SLC25A20 – Mitochondrial carnitine/acylcarnitine carrier protein in Sus scrofa [F1SKK1]

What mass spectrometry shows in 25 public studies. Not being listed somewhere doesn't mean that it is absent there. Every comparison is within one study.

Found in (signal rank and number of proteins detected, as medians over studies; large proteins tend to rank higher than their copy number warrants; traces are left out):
* sperm — no. 360 of 1700 (1 study)
* right ventricle — no. 730 of 5000 (1 study)
* left atrium — no. 810 of 5200 (1 study)
* right atrium — no. 810 of 5200 (1 study)
* heart — no. 550 of 2400 (1 study)
* sperm — no. 470 of 1500 (2 studies, 230 to 710)
* longissimus dorsi muscle — no. 870 of 5100 (1 study)
* liver — no. 860 of 3700 (2 studies, 700 to 1000)
* heart left ventricle — no. 740 of 2400 (2 studies, 640 to 850)
* kidney — no. 880 of 3300 (1 study)
* left ventricle — no. 1300 of 5000 (1 study)
* heart — no. 750 of 1400 (1 study)
* anterior pituitary cells — no. 1700 of 6400 (1 study)
* granulosa cells — no. 1500 of 3700 (2 studies, 1100 to 1800)
* lung — no. 2100 of 6100 (1 study)
* artery — no. 1300 of 2100 (1 study)
* lung — no. 2000 of 4600 (1 study)
* skeletal muscle — no. 1800 of 3000 (1 study)
* caudate nucleus — no. 2300 of 5100 (1 study)
* pituitary gland — no. 2900 of 6400 (1 study)
* proximal colon — no. 2300 of 3500 (1 study)
* pancreatic ductal organoids — no. 3500 of 8300 (1 study)
* cecum — no. 2300 of 3500 (1 study)
* jejunum — no. 2400 of 3500 (1 study)
* cerebral cortex — no. 2800 of 4600 (1 study)
* pancreas — no. 3700 of 6500 (2 studies, 2500 to 4800)